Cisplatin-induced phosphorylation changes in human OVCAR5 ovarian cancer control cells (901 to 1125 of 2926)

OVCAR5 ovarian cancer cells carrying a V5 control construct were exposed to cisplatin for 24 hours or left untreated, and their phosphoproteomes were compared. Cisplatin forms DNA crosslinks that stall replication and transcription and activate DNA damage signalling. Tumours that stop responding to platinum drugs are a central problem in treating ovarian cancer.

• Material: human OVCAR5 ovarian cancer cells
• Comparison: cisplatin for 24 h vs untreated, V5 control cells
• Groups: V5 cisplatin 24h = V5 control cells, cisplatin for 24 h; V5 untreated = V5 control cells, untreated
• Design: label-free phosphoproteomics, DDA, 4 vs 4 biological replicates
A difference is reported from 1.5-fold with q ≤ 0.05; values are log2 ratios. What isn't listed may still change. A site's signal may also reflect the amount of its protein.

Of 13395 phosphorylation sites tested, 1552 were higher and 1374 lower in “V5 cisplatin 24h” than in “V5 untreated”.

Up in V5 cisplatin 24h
SWI/SNF-related matrix-associated actin-dependent regulator of chromatin subfamily A containing DEAD/H box 1 (SMARCAD1 S212) [Q9H4L7]: +1.7, 4/4 agree, q=0.007; Src substrate cortactin (CTTN S405) [Q14247]: +1.7, 4/4 agree, q=0.007; HIRA-interacting protein 3 (HIRIP3 S199) [Q9BW71]: +1.7, 4/4 agree, q=0.008; Ribosomal RNA-processing protein 8 (RRP8 S62 and/or S64) [O43159]: +1.7, 4/4 agree, q=0.006; Regulation of nuclear pre-mRNA domain-containing protein 1B (RPRD1B S164) [Q9NQG5]: +1.7, 4/4 agree, q=0.01; Hepatoma-derived growth factor (HDGF S132) [P51858]: +1.7, 4/4 agree, q=0.009; U4/U6.U5 small nuclear ribonucleoprotein 27 kDa protein (SNRNP27 S63) [Q8WVK2]: +1.7, 3/3 agree, q=0.04; Protein ECT2 (ECT2 S866) [Q9H8V3]: +1.7, 4/4 agree, q=0.01; Serine/arginine repetitive matrix protein 2 (SRRM2 T1453) [Q9UQ35]: +1.7, 4/4 agree, q=0.02; Serine/threonine-protein kinase PRP4 homolog (PRP4K S578) [Q13523]: +1.7, 4/4 agree, q=0.01; BAG family molecular chaperone regulator 3 (BAG3 S173) [O95817]: +1.7, 4/4 agree, q=0.008; 26S proteasome non-ATPase regulatory subunit 1 (PSMD1 T311) [Q99460]: +1.7, 4/4 agree, q=0.02; Oxysterol-binding protein-related protein 5 (OSBPL5 S312) [Q9H0X9]: +1.7, 3/3 agree, q=0.03; Nucleolar and spindle-associated protein 1 (NUSAP1 S311) [Q9BXS6]: +1.7, 4/4 agree, q=0.02; Protein IWS1 homolog (IWS1 S159) [Q96ST2]: +1.7, 4/4 agree, q=0.008; Growth factor receptor-bound protein 7 (GRB7 S76) [Q14451]: +1.7, 4/4 agree, q=0.004; UDP-sugar transporter protein SLC35A5 (SLC35A5 S416) [Q9BS91]: +1.7, 4/4 agree, q=0.01.
Protein NDRG2 (NDRG2 T330) [Q9UN36]: +1.7, 4/4 agree, q=0.009; Serine/arginine-rich splicing factor 7 (SRSF7 S192) [Q16629]: +1.7, 4/4 agree, q=0.004; La-related protein 6 (LARP6 S447) [Q9BRS8]: +1.7, 4/4 agree, q=0.008; E3 ubiquitin-protein ligase TRIM56 (TRIM56 T442) [Q9BRZ2]: +1.7, 2/2 agree, q=0.02; N(6)-adenosine-methyltransferase catalytic subunit METTL3 (METTL3 S50) [Q86U44]: +1.7, 4/4 agree, q=0.04; Ral guanine nucleotide dissociation stimulator-like 3 (RGL3 S573) [Q3MIN7]: +1.7, 4/4 agree, q=0.02; La-related protein 4B (LARP4B S599) [Q92615]: +1.7, 4/4 agree, q=0.009; Inner centromere protein (INCENP T219) [Q9NQS7]: +1.7, 3/3 agree, q=0.02; Serine/arginine-rich splicing factor 1 (SRSF1 S201) [Q07955]: +1.7, 4/4 agree, q=0.005; Proline-rich protein PRCC (PRCC S159) [Q92733]: +1.7, 4/4 agree, q=0.03; MICAL-like protein 2 (MICALL2 S712) [Q8IY33]: +1.7, 4/4 agree, q=0.01; MAP7 domain-containing protein 1 (MAP7D1 S116) [Q3KQU3]: +1.7, 4/4 agree, q=0.03; Deubiquitinating protein VCPIP1 (VCPIP1 S994 and/or S997) [Q96JH7]: +1.7, 3/3 agree, q=0.02; Spectrin beta chain, non-erythrocytic 1 (SPTBN1 T2159) [Q01082]: +1.7, 3/3 agree, q=0.01; Brefeldin A-inhibited guanine nucleotide-exchange protein 2 (ARFGEF2 S617) [Q9Y6D5]: +1.7, 2/2 agree, q=0.03; Mesoderm induction early response protein 1 (MIER1 S372) [Q8N108]: +1.7, 4/4 agree, q=0.004; Unconventional myosin-XVIIIa (MYO18A S2007) [Q92614]: +1.7, 4/4 agree, q=0.03.
Bromodomain-containing protein 1 (BRD1 T804) [O95696]: +1.7, 4/4 agree, q=0.03; Golgi apparatus membrane protein TVP23 homolog B (TVP23B S6) [Q9NYZ1]: +1.7, 2/2 agree, q=0.03; Protein FAM91A1 (FAM91A1 S364) [Q658Y4]: +1.7, 3/3 agree, q=0.02; Chromobox protein homolog 8 (CBX8 S256) [Q9HC52]: +1.7, 3/3 agree, q=0.02; Mediator of RNA polymerase II transcription subunit 14 (MED14 S1136) [O60244]: +1.7, 4/4 agree, q=0.03; Centromere protein F (CENPF S1726) [P49454]: +1.7, 4/4 agree, q=0.01; tRNA-specific adenosine deaminase 1 (ADAT1 S191) [Q9BUB4]: +1.7, 3/3 agree, q=0.02; Integrin beta-4 (ITGB4 T1487) [P16144]: +1.7, 4/4 agree, q=0.04; Histone-lysine N-methyltransferase, H3 lysine-36 specific (NSD1 S2471) [Q96L73]: +1.7, 4/4 agree, q=0.02; Bromodomain-containing protein 4 (BRD4 S1070) [O60885]: +1.7, 4/4 agree, q=0.01; Phosphoprotein associated with glycosphingolipid-enriched microdomains 1 (PAG1 S295 and/or S298) [Q9NWQ8]: +1.7, 4/4 agree, q=0.007; Stromal interaction molecule 1 (STIM1 S519) [Q13586]: +1.7, 4/4 agree, q=0.02; Ran-binding protein 9 (RANBP9 S487) [Q96S59]: +1.7, 4/4 agree, q=0.02; Liprin-alpha-1 (PPFIA1 S242) [Q13136]: +1.7, 4/4 agree, q=0.005; Serine/arginine-rich splicing factor 1 (SRSF1 S199) [Q07955]: +1.7, 4/4 agree, q=0.005; Calmin (CLMN S635) [Q96JQ2]: +1.7, 4/4 agree, q=0.01; Regulator of G-protein signaling 10 (RGS10 S16) [O43665]: +1.7, 3/3 agree, q=0.02.
Cytoplasmic dynein 1 light intermediate chain 1 (DYNC1LI1 T513) [Q9Y6G9]: +1.7, 4/4 agree, q=0.03; Protein SON (SON S1952) [P18583]: +1.6, 4/4 agree, q=0.03; Chromodomain-helicase-DNA-binding protein 9 (CHD9 S1472) [Q3L8U1]: +1.6, 4/4 agree, q=0.01; SAM and SH3 domain-containing protein 1 (SASH1 S1028) [O94885]: +1.6, 4/4 agree, q=0.03; ATPase MORC2 (MORC2 S779) [Q9Y6X9]: +1.6, 4/4 agree, q=0.02; DnaJ homolog subfamily B member 6 (DNAJB6 S277) [O75190]: +1.6, 3/3 agree, q=0.03; Matrin-3 (MATR3 S748) [P43243]: +1.6, 4/4 agree, q=0.03; Rho GTPase-activating protein 21 (ARHGAP21 S1669) [Q5T5U3]: +1.6, 2/2 agree, q=0.02; RB1-inducible coiled-coil protein 1 (RB1CC1 S1222) [Q8TDY2]: +1.6, 4/4 agree, q=0.006; Protein SON (SON S1948) [P18583]: +1.6, 4/4 agree, q=0.03; Glucocorticoid-induced transcript 1 protein (GLCCI1 S148) [Q86VQ1]: +1.6, 4/4 agree, q=0.01; Histone deacetylase complex subunit SAP30L (SAP30L T92) [Q9HAJ7]: +1.6, 4/4 agree, q=0.02; Pinin (PNN S413) [Q9H307]: +1.6, 4/4 agree, q=0.02; 5'-3' exoribonuclease 2 (XRN2 S501) [Q9H0D6]: +1.6, 4/4 agree, q=0.01; AF4/FMR2 family member 4 (AFF4 S840) [Q9UHB7]: +1.6, 3/3 agree, q=0.02; NHS-like protein 1 (NHSL1 S1386) [Q5SYE7]: +1.6, 4/4 agree, q=0.005; NHS-like protein 1 (NHSL1 S1388) [Q5SYE7]: +1.6, 4/4 agree, q=0.005.
Nuclear receptor corepressor 1 (NCOR1 S172) [O75376]: +1.6, 4/4 agree, q=0.01; DNA topoisomerase 2-beta (TOP2B T1575) [Q02880]: +1.6, 3/3 agree, q=0.01; RNA-binding protein 15 (RBM15 S674) [Q96T37]: +1.6, 4/4 agree, q=0.03; DNA topoisomerase 2-beta (TOP2B S1550) [Q02880]: +1.6, 4/4 agree, q=0.02; Serine/threonine-protein kinase PRP4 homolog (PRP4K S580) [Q13523]: +1.6, 4/4 agree, q=0.01; Biogenesis of lysosome-related organelles complex 1 subunit 3 (BLOC1S3 S65) [Q6QNY0]: +1.6, 4/4 agree, q=0.04; Mediator of DNA damage checkpoint protein 1 (MDC1 T378) [Q14676]: +1.6, 2/2 agree, q=0.02; Tensin-1 (TNS1 S1088) [Q9HBL0]: +1.6, 2/2 agree, q=0.04; Protein IWS1 homolog (IWS1 S237) [Q96ST2]: +1.6, 4/4 agree, q=0.01; Rho GTPase-activating protein 5 (ARHGAP5 S1176) [Q13017]: +1.6, 4/4 agree, q=0.02; Na(+)/H(+) exchange regulatory cofactor NHE-RF1 (NHERF1 T293) [O14745]: +1.6, 4/4 agree, q=0.01; Chromatin complexes subunit BAP18 (C17orf49 T135) [F8W1H0]: +1.6, 3/3 agree, q=0.04; Stromal interaction molecule 1 (STIM1 S608) [Q13586]: +1.6, 4/4 agree, q=0.03; Destrin (DSTN S3) [P60981]: +1.6, 4/4 agree, q=0.005; Serine/threonine-protein phosphatase 4 regulatory subunit 3A (PPP4R3A S771) [Q6IN85]: +1.6, 4/4 agree, q=0.03; Zinc finger protein 768 (ZNF768 S144) [Q9H5H4]: +1.6, 4/4 agree, q=0.04; NHS-like protein 3 (NHSL3 S669) [Q9P206]: +1.6, 4/4 agree, q=0.008.
1-phosphatidylinositol 4,5-bisphosphate phosphodiesterase beta-4 (PLCB4 T886) [Q15147]: +1.6, 3/3 agree, q=0.01; Zinc finger C3H1 domain-containing protein (ZFC3H1 S1303) [O60293]: +1.6, 4/4 agree, q=0.008; Leucine-rich repeat-containing protein 41 (LRRC41 S326) [Q15345]: +1.6, 4/4 agree, q=0.007; La-related protein 7 (LARP7 S258) [Q4G0J3]: +1.6, 4/4 agree, q=0.04; Serine/arginine repetitive matrix protein 2 (SRRM2 S1458) [Q9UQ35]: +1.6, 4/4 agree, q=0.02; Unconventional myosin-XVIIIa (MYO18A S1970) [Q92614]: +1.6, 4/4 agree, q=0.01; Serine/threonine-protein kinase PRP4 homolog (PRP4K S23) [Q13523]: +1.6, 4/4 agree, q=0.009; Kinesin-like protein KIF20A (KIF20A S7 and/or S14 and/or S21) [O95235]: +1.6, 3/3 agree, q=0.03; G patch domain-containing protein 8 (GPATCH8 S1107) [Q9UKJ3]: +1.6, 4/4 agree, q=0.02; La-related protein 4B (LARP4B S516) [Q92615]: +1.6, 4/4 agree, q=0.05; FACT complex subunit SPT16 (SUPT16H S979) [Q9Y5B9]: +1.6, 2/2 agree, q=0.02; RNA-binding protein 10 (RBM10 S803) [A0A0A0MR66]: +1.6, 4/4 agree, q=0.01; Kinase D-interacting substrate of 220 kDa (KIDINS220 S885) [Q9ULH0]: +1.6, 4/4 agree, q=0.01; TOX high mobility group box family member 4 (TOX4 T176) [O94842]: +1.6, 3/3 agree, q=0.02; Hepatoma-derived growth factor (HDGF S107) [P51858]: +1.6, 3/3 agree, q=0.02; Mitotic deacetylase-associated SANT domain protein (MIDEAS S700 and/or T704) [Q6PJG2]: +1.6, 4/4 agree, q=0.02; Serine/arginine repetitive matrix protein 2 (SRRM2 S992) [Q9UQ35]: +1.6, 4/4 agree, q=0.01.
Protein IWS1 homolog (IWS1 S157) [Q96ST2]: +1.6, 4/4 agree, q=0.008; Opioid growth factor receptor (OGFR S315) [Q9NZT2]: +1.6, 3/3 agree, q=0.008; Recombining binding protein suppressor of hairless (RBPJ S7) [Q06330]: +1.6, 4/4 agree, q=0.01; YTH domain-containing family protein 2 (YTHDF2 S394) [Q9Y5A9]: +1.6, 4/4 agree, q=0.05; Smoothelin (SMTN S277) [P53814]: +1.6, 4/4 agree, q=0.01; Mitotic deacetylase-associated SANT domain protein (MIDEAS T715) [Q6PJG2]: +1.6, 4/4 agree, q=0.01; Membrane-associated progesterone receptor component 2 (PGRMC2 S208) [O15173]: +1.6, 4/4 agree, q=0.01; Rap1 GTPase-activating protein 2 (RAP1GAP2 S613) [Q684P5]: +1.6, 3/3 agree, q=0.02; Echinoderm microtubule-associated protein-like 4 (EML4 T897) [Q9HC35]: +1.6, 4/4 agree, q=0.007; Histone acetyltransferase KAT7 (KAT7 S50) [O95251]: +1.6, 4/4 agree, q=0.04; Ran-binding protein 9 (RANBP9 S483) [Q96S59]: +1.6, 4/4 agree, q=0.02.

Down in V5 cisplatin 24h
Zinc finger protein 800 (ZNF800 S317) [Q2TB10]: -1.4, 4/4 agree, q=0.02; Zinc finger protein 185 (ZNF185 S64) [O15231]: -1.4, 4/4 agree, q=0.009; DNA methyltransferase 1-associated protein 1 (DMAP1 S41) [Q9NPF5]: -1.4, 3/3 agree, q=0.01; Protein PRRC2A (PRRC2A S1219) [P48634]: -1.4, 2/2 agree, q=0.02; Transcription intermediary factor 1-beta (TRIM28 S683) [Q13263]: -1.4, 4/4 agree, q=0.02; Lymphoid-specific helicase (HELLS S503) [Q9NRZ9]: -1.4, 4/4 agree, q=0.01; DNA replication licensing factor MCM3 (MCM3 S160) [P25205]: -1.4, 3/3 agree, q=0.01; Girdin (CCDC88A S1417) [Q3V6T2]: -1.4, 4/4 agree, q=0.05; EH domain-binding protein 1 (EHBP1 S408) [Q8NDI1]: -1.4, 4/4 agree, q=0.01; Cdc42 effector protein 1 (CDC42EP1 S121) [Q00587]: -1.4, 4/4 agree, q=0.009; Ankyrin-2 (ANK2 S2072) [Q01484]: -1.4, 3/3 agree, q=0.02; Angiogenic factor with G patch and FHA domains 1 (AGGF1 S344) [Q8N302]: -1.4, 4/4 agree, q=0.03; Uncharacterized protein KIAA1671 (KIAA1671 S1441) [Q9BY89]: -1.4, 4/4 agree, q=0.006; Rho GTPase-activating protein 29 (ARHGAP29 S190) [Q52LW3]: -1.4, 3/3 agree, q=0.01; Peroxynitrite isomerase THAP4 (THAP4 S299) [Q8WY91]: -1.4, 4/4 agree, q=0.007; Ubiquitin carboxyl-terminal hydrolase 42 (USP42 S936) [Q9H9J4]: -1.4, 4/4 agree, q=0.01; Protein scribble homolog (SCRIB S835) [Q14160]: -1.4, 3/3 agree, q=0.04; Histone H1.3 (H1-3 T18) [P16402]: -1.4, 4/4 agree, q=0.007; Splicing factor 3B subunit 2 (SF3B2 T780) [Q13435]: -1.4, 2/2 agree, q=0.05; Zinc finger protein 22 (ZNF22 S42) [P17026]: -1.4, 3/3 agree, q=0.01.
Death effector domain-containing protein (DEDD S182) [O75618]: -1.4, 2/2 agree, q=0.02; Neuroblast differentiation-associated protein AHNAK (AHNAK S5830) [Q09666]: -1.4, 4/4 agree, q=0.01; Dynein axonemal heavy chain 6 (DNAH6 S1679) [Q9C0G6]: -1.4, 4/4 agree, q=0.04; Serum response factor-binding protein 1 (SRFBP1 S264) [Q8NEF9]: -1.4, 4/4 agree, q=0.007; Non-histone chromosomal protein HMG-14 (HMGN1 S8) [P05114]: -1.4, 2/2 agree, q=0.03; MAP7 domain-containing protein 1 (MAP7D1 S70) [Q3KQU3]: -1.4, 3/3 agree, q=0.02; Zyxin (ZYX S267) [Q15942]: -1.4, 4/4 agree, q=0.02; Aldehyde dehydrogenase family 3 member B2 (ALDH3B2 S352) [P48448]: -1.4, 3/3 agree, q=0.01; Centrosomal protein of 170 kDa (CEP170 S958) [Q5SW79]: -1.4, 4/4 agree, q=0.01; CAP-Gly domain-containing linker protein 1 (CLIP1/CLIP2 S348) [P30622]: -1.4, 4/4 agree, q=0.01; Ribosomal L1 domain-containing protein 1 (RSL1D1 S443) [O76021]: -1.4, 4/4 agree, q=0.03; Serine/threonine-protein kinase LATS1 (LATS1 S613) [O95835]: -1.4, 4/4 agree, q=0.009; Zinc finger protein 644 (ZNF644 S1000) [Q9H582]: -1.4, 4/4 agree, q=0.008; Sodium bicarbonate cotransporter 3 (SLC4A7 S233) [Q9Y6M7]: -1.4, 4/4 agree, q=0.01; Activity-dependent neuroprotector homeobox protein (ADNP S415) [Q9H2P0]: -1.4, 4/4 agree, q=0.02; Very large A-kinase anchor protein (CRYBG3 S931) [Q68DQ2]: -1.4, 2/2 agree, q=0.03; Probable ATP-dependent RNA helicase DDX5 (DDX5 S480) [P17844]: -1.4, 4/4 agree, q=0.009; Periphilin-1 (PPHLN1 S110) [Q8NEY8]: -1.4, 4/4 agree, q=0.009; ATP-dependent RNA helicase DDX24 (DDX24 S295) [Q9GZR7]: -1.4, 2/2 agree, q=0.02; 28S rRNA (cytosine(4447)-C(5))-methyltransferase (NOP2 T195) [P46087]: -1.4, 4/4 agree, q=0.04.
DNA replication licensing factor MCM7 (MCM7 S500) [P33993]: -1.4, 3/3 agree, q=0.007; WW domain-containing adapter protein with coiled-coil (WAC S511) [Q9BTA9]: -1.4, 4/4 agree, q=0.008; Ladinin-1 (LAD1 S177) [O00515]: -1.4, 3/3 agree, q=0.008; LIM domain-containing protein 1 (LIMD1 S233) [Q9UGP4]: -1.4, 4/4 agree, q=0.02; Oxysterol-binding protein-related protein 9 (OSBPL9 S324) [Q96SU4]: -1.4, 3/3 agree, q=0.02; Pre-mRNA-splicing factor CWC25 homolog (CWC25 S218) [Q9NXE8]: -1.4, 4/4 agree, q=0.01; Kinesin-like protein KIF21A (KIF21A S1662) [Q7Z4S6]: -1.4, 4/4 agree, q=0.02; Neuroblast differentiation-associated protein AHNAK (AHNAK S539) [Q09666]: -1.3, 4/4 agree, q=0.01; Rho GTPase-activating protein 29 (ARHGAP29 S1114) [Q52LW3]: -1.3, 2/2 agree, q=0.02; Bridge-like lipid transfer protein family member 2 (BLTP2 T1269) [Q14667]: -1.3, 2/2 agree, q=0.05; ATP-dependent RNA helicase A (DHX9 S87) [Q08211]: -1.3, 4/4 agree, q=0.006; pre-rRNA 2'-O-ribose RNA methyltransferase FTSJ3 (FTSJ3 S644) [Q8IY81]: -1.3, 3/3 agree, q=0.01; Inositol 1,4,5-trisphosphate-gated calcium channel ITPR3 (ITPR3 S1832) [Q14573]: -1.3, 4/4 agree, q=0.04; Telomerase RNA component interacting RNase (TRIR S114) [Q9BQ61]: -1.3, 3/3 agree, q=0.04; A-kinase anchor protein 13 (AKAP13 S1602) [Q12802]: -1.3, 4/4 agree, q=0.01; Mitotic checkpoint serine/threonine-protein kinase BUB1 (BUB1 S655) [O43683]: -1.3, 4/4 agree, q=0.009; MAP7 domain-containing protein 1 (MAP7D1 S834) [Q3KQU3]: -1.3, 3/3 agree, q=0.02; Septin-9 (SEPTIN9 S22) [Q9UHD8]: -1.3, 4/4 agree, q=0.009; Pseudouridylate synthase RPUSD2 (RPUSD2 S68) [Q8IZ73]: -1.3, 4/4 agree, q=0.02; Src substrate cortactin (CTTN S261) [Q14247]: -1.3, 3/3 agree, q=0.03.
Kinase D-interacting substrate of 220 kDa (KIDINS220 S918) [Q9ULH0]: -1.3, 2/2 agree, q=0.05; Sphingomyelin phosphodiesterase 4 (SMPD4 S169) [Q9NXE4]: -1.3, 3/3 agree, q=0.01; Choline/ethanolamine transporter FLVCR1 (FLVCR1 S536) [Q9Y5Y0]: -1.3, 4/4 agree, q=0.009; Small ribosomal subunit protein eS10 (RPS10 S146) [P46783]: -1.3, 3/3 agree, q=0.01; Protein AHNAK2 (AHNAK2 S1418) [Q8IVF2]: -1.3, 4/4 agree, q=0.02; Rho GTPase-activating protein 29 (ARHGAP29 S1029) [Q52LW3]: -1.3, 3/3 agree, q=0.01; TBC1 domain family member 15 (TBC1D15 S70) [Q8TC07]: -1.3, 4/4 agree, q=0.008; RNA-binding protein FXR1 (FXR1 S464) [P51114]: -1.3, 4/4 agree, q=0.03; Protein Jade-1 (JADE1 S743) [Q6IE81]: -1.3, 3/3 agree, q=0.01; Migration and invasion-inhibitory protein (MIIP S303) [Q5JXC2]: -1.3, 3/3 agree, q=0.02; Reduced folate transporter (SLC19A1 S5) [P41440]: -1.3, 3/3 agree, q=0.01; Drebrin-like protein (DBNL S141) [Q9UJU6]: -1.3, 2/2 agree, q=0.03; E3 SUMO-protein ligase RanBP2 (RANBP2/RGPD4/RGPD5 S2510) [P49792]: -1.3, 4/4 agree, q=0.01; Eukaryotic translation initiation factor 2 subunit 2 (EIF2S2 S67) [P20042]: -1.3, 4/4 agree, q=0.01; Protein FAM91A1 (FAM91A1 S829) [Q658Y4]: -1.3, 2/2 agree, q=0.01; Chromatin assembly factor 1 subunit A (CHAF1A S873) [Q13111]: -1.3, 4/4 agree, q=0.006; Protein LRATD2 (LRATD2 S283) [Q96KN1]: -1.3, 2/2 agree, q=0.04; Methionine synthase reductase (MTRR S171) [Q9UBK8]: -1.3, 4/4 agree, q=0.02; Melanoregulin (MREG S213) [Q8N565]: -1.3, 4/4 agree, q=0.007; Drebrin-like protein (DBNL S269) [Q9UJU6]: -1.3, 4/4 agree, q=0.01.
Integrin alpha-3 (ITGA3 S1042) [P26006]: -1.3, 4/4 agree, q=0.007; Adenylyl cyclase-associated protein 1 (CAP1 S34) [Q01518]: -1.3, 4/4 agree, q=0.01; Ribosomal protein S6 kinase beta-1 (RPS6KB1 S403) [P23443]: -1.3, 3/3 agree, q=0.04; Pleckstrin homology-like domain family B member 2 (PHLDB2 S489) [Q86SQ0]: -1.3, 4/4 agree, q=0.006; Leucine-rich repeat-containing protein 47 (LRRC47 S431) [Q8N1G4]: -1.3, 3/3 agree, q=0.02; Ataxin-2 (ATXN2 S642) [Q99700]: -1.3, 4/4 agree, q=0.01; Poly(A) polymerase gamma (PAPOLG S508) [Q9BWT3]: -1.3, 4/4 agree, q=0.01; ARF GTPase-activating protein GIT2 (GIT2 S415) [Q14161]: -1.3, 4/4 agree, q=0.02; Receptor-type tyrosine-protein phosphatase eta (PTPRJ S1011) [Q12913]: -1.3, 3/3 agree, q=0.02; MKI67 FHA domain-interacting nucleolar phosphoprotein (NIFK T223) [Q9BYG3]: -1.3, 4/4 agree, q=0.01; Vimentin (VIM S419) [P08670]: -1.3, 4/4 agree, q=0.03; Myotubularin-related protein 5 (SBF1 S1078) [O95248]: -1.3, 2/2 agree, q=0.03; Serine/threonine-protein phosphatase 6 regulatory subunit 3 (PPP6R3 S579) [Q5H9R7]: -1.3, 4/4 agree, q=0.02; Biogenesis of lysosome-related organelles complex 1 subunit 5 (BLOC1S5 S103) [Q8TDH9]: -1.3, 4/4 agree, q=0.01; Transcription factor BTF3 (BTF3 S201) [P20290]: -1.3, 2/2 agree, q=0.02; Golgin subfamily A member 4 (GOLGA4 S71) [Q13439]: -1.3, 4/4 agree, q=0.006; Echinoderm microtubule-associated protein-like 3 (EML3 S176) [Q32P44]: -1.3, 4/4 agree, q=0.02; Protein SDA1 homolog (SDAD1 S585) [Q9NVU7]: -1.3, 4/4 agree, q=0.01; Kinesin-like protein KIF15 (KIF15 S1169) [Q9NS87]: -1.3, 4/4 agree, q=0.04; Rab-3A-interacting protein (RAB3IP S263) [Q96QF0]: -1.3, 3/3 agree, q=0.04.
Tetratricopeptide repeat protein 4 (TTC4 S51) [O95801]: -1.3, 4/4 agree, q=0.02; Tight junction protein 1 (TJP1 S1579) [Q07157]: -1.3, 3/3 agree, q=0.02; E3 SUMO-protein ligase RanBP2 (RANBP2 S1456) [P49792]: -1.3, 4/4 agree, q=0.03; EF-hand calcium-binding domain-containing protein 6 (EFCAB6 S1157) [Q5THR3]: -1.3, 3/3 agree, q=0.03; Leucine zipper protein 1 (LUZP1 S932) [Q86V48]: -1.3, 4/4 agree, q=0.01; Endophilin-A2 (SH3GL1 S288) [Q99961]: -1.3, 3/3 agree, q=0.01; DnaJ homolog subfamily A member 1 (DNAJA1 S335) [P31689]: -1.3, 4/4 agree, q=0.007; Oxysterol-binding protein 1 (OSBP S240) [P22059]: -1.3, 4/4 agree, q=0.02; Cystine/glutamate transporter (SLC7A11 S26) [Q9UPY5]: -1.3, 4/4 agree, q=0.006; S-adenosylmethionine decarboxylase proenzyme (AMD1 S298) [P17707]: -1.3, 4/4 agree, q=0.009; Scaffold attachment factor B2 (SAFB2 S194) [Q14151]: -1.3, 3/3 agree, q=0.04; MAX gene-associated protein (MGA S924) [Q8IWI9]: -1.3, 4/4 agree, q=0.01.